# Sus scrofa CASP1 (Caspase-1)

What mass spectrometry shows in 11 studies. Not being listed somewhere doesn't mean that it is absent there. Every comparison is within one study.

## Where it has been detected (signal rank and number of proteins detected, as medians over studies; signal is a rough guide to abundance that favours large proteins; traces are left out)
• jejunum; no. 300 of 1300 (1 study)
• ileum; no. 520 of 3300 (1 study)
• jejunum (Sus scrofa domesticus with Porcine epidemic diarrhea virus); no. 380 of 1300 (1 study)
• airway leukocytes; no. 850 of 2400 (1 study)
• pancreatic ductal organoids; no. 2200 of 8300 (1 study)
• peripheral blood mononuclear cells; no. 1300 of 2800 (1 study)
• stomach pylorus; no. 1500 of 3000 (1 study)
• lung; no. 2000 of 4600 (1 study)
• jejunum; no. 1700 of 3500 (1 study)
• lung; no. 2300 of 6100 (1 study)
• liver; no. 2400 of 5600 (1 study)
• distal colon; no. 1900 of 3200 (1 study)
• duodenum; no. 2100 of 3500 (1 study)
• lung lower lobe; no. 2000 of 3200 (1 study)
• lung upper lobe; no. 2000 of 2900 (1 study)
• pituitary gland; no. 4200 of 6400 (1 study)

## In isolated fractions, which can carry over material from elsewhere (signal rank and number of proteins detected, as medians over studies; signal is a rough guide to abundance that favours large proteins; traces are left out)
• small intestine, decellularized extracellular matrix; no. 180 of 730 (1 study)

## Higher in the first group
• liver of 3-day-old wild-type piglets | born to hyperglycemic mothers vs born to normoglycemic mothers | 1.6× (n=9)